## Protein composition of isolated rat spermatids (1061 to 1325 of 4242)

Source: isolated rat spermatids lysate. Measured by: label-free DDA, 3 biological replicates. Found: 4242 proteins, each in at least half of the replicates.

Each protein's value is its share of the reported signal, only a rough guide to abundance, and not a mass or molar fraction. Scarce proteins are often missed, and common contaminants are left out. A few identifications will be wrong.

Gene name,Abundance (%)
Hook1,0.012
Rexo2,0.012
Nme1,0.012
LOC102552182,0.012
Naxd,0.012
Arl6,0.012
Psmf1,0.012
Srsf7,0.012
Pnma1,0.012
Atp5mg,0.012
Trappc11,0.012
Guk1,0.012
LOC100912481,0.012
Spryd7,0.012
RGD1307235,0.012
Dbil5,0.012
Glul,0.012
Thrap3,0.012
Mat2a,0.012
Coq7,0.012
Cfl1,0.012
Pgam5,0.012
Sf3a1,0.012
Dctn6,0.012
Ssb,0.012
Umps,0.012
Thnsl1,0.012
Hcfc1,0.012
Xpot,0.012
Pc,0.012
Serpina5,0.012
Ipo7,0.012
Acin1,0.012
Acbd6,0.012
Cyb5b,0.012
RGD1306941,0.012
Txndc12,0.012
Ddx46,0.012
Dpy19l2,0.012
Bicd2,0.012
Dnaaf5,0.012
Drc1,0.012
Psap,0.012
Idi1,0.012
Spag16,0.012
Napa,0.012
Lman1,0.012
Hspa14,0.012
LOC102550841,0.012
Atp13a1,0.012
Rps10,0.012
Clu,0.012
Clta,0.012
Srpra,0.012
Pcyt2,0.012
Ndufa2,0.012
tGap1,0.012
Srp54,0.012
Ddx20,0.012
Pcnp,0.012
Vapa,0.012
Tmed9,0.012
Prmt5,0.012
Ngly1,0.011
Sarnp,0.011
Dnajb4,0.011
Gpd1,0.011
Cdv3,0.011
Pih1d1,0.011
Nup214,0.011
Csnk1d,0.011
Rpl14,0.011
Sssca1,0.011
Eif4a2,0.011
Rab21,0.011
Galnt3,0.011
Mcm2,0.011
Arhgdia,0.011
Nup205,0.011
Pafah1b2,0.011
Snx6,0.011
Rps7,0.011
Pspc1,0.011
Ggct,0.011
Pacs2,0.011
Dnaja1,0.011
Acbd3,0.011
Tmpo,0.011
Ank1,0.011
Myg1,0.011
Acaca,0.011
Ggnbp1,0.011
Pold1,0.011
Mrpl13,0.011
Acp6,0.011
Tm9sf4,0.011
Gstp1,0.011
Sqrdl,0.011
Aif1,0.011
Clcc1,0.011
CP071_RAT,0.011
Spag1,0.011
Prm3,0.011
Mta1,0.011
Apmap,0.011
Metap2,0.011
Cstf2t,0.011
Ywhah,0.011
Ero1b,0.011
Rfx2,0.011
Faah,0.011
Chmp3,0.011
Nfs1,0.011
Acaa2,0.011
Abcf2,0.011
Arf4,0.011
Psmd5,0.011
Ift52,0.011
Smc4,0.011
Mon2,0.01
Gstm4,0.01
Hipk4,0.01
Dctpp1,0.01
Rsph1,0.01
Lsm12,0.01
Gnpda1,0.01
Fabp3,0.01
Myo6,0.01
Cd59,0.01
Ptpn23,0.01
Ttll12,0.01
Cbl,0.01
Hexa,0.01
Uba5,0.01
Zw10,0.01
Hrsp12,0.01
Sf3b1,0.01
ND5,0.01
Gdi1,0.01
Cul4b,0.01
Vdac1,0.01
Pgls,0.01
Fus,0.01
Eif3b,0.01
Stat4,0.01
Hsd17b10,0.01
Glyctk,0.01
Tmem205,0.01
Mark2,0.01
Gsto1,0.01
Tm9sf3,0.0099
Poldip3,0.0099
Gatad2a,0.0099
Ankrd13a,0.0099
Hist1h1c,0.0099
Rtn4ip1,0.0099
Rimbp3,0.0098
Cog3,0.0098
Sdf2l1,0.0098
Rps3a,0.0098
Tardbp,0.0098
Reep6,0.0098
Rbks,0.0098
Lrpap1,0.0098
Ddah1,0.0098
Lnpk,0.0097
Ndufs4,0.0097
Osbp,0.0097
Rhot1,0.0097
Raly,0.0096
Trappc12,0.0096
Cyb5r2,0.0096
Rab5c,0.0096
Osbpl9,0.0096
Tdrd1,0.0096
Clns1a,0.0096
Dtd1,0.0096
Ankfy1,0.0096
Fam118b,0.0096
Spata6,0.0095
Tom1,0.0095
Fkbp3,0.0095
Ift43,0.0095
Dhx15,0.0095
Acadvl,0.0095
Ttc25,0.0094
Ubac2,0.0094
Tubb4a,0.0094
Rpl24,0.0094
Xpo5,0.0094
Smcp,0.0094
Oard1,0.0094
Sf3b2,0.0093
Gda,0.0093
Ctsd,0.0093
Tnfaip2,0.0093
Hgs,0.0093
Map2k2,0.0093
Rpsa,0.0093
Zfp646,0.0093
RGD1560927,0.0093
Rpl27,0.0092
Iqgap1,0.0092
Arpc4,0.0092
Ywhag,0.0092
Bag1,0.0092
Gm14569,0.0092
Ssr4,0.0091
Lrrc40,0.0091
Psmd9,0.0091
Etfb,0.0091
Synj2bp,0.0091
Skiv2l,0.0091
Pkm,0.0091
Ndufa10,0.009
Fkbp2,0.009
Ahnak,0.009
Nars,0.009
Txnl1,0.009
Atp6v1g1,0.0089
Sart3,0.0089
Mex3d,0.0089
Nudcd2,0.0089
Pdk3,0.0089
Pde6d,0.0089
Carhsp1,0.0089
Nt5dc1,0.0089
Ndufb6,0.0088
Hnrnpd,0.0088
Aldh1a1,0.0088
Set,0.0088
Erlec1,0.0088
Trim33,0.0088
Abca17,0.0088
Ranbp1,0.0088
Rpl22,0.0088
MGC114483,0.0087
Efhc1,0.0087
Prep,0.0087
Ccdc88a,0.0087
Get4,0.0087
Aco1,0.0087
Ndufb9,0.0087
Eps15,0.0087
Lpp,0.0087
Nudt18,0.0087
Dvl1,0.0087
LOC314140,0.0086
Psmg2,0.0086
Mtmr6,0.0086
Pfdn1,0.0085
Hmgcs1,0.0085
Ptma,0.0085
Rnaseh2a,0.0085
Ergic3,0.0085
Chmp2b,0.0085
Fubp1,0.0085
Ptpn1,0.0085
Cep290,0.0084
Wdr37,0.0084
Pfdn4,0.0084
Rufy3,0.0084
Selenot,0.0084
Dcx,0.0084
Sec62,0.0084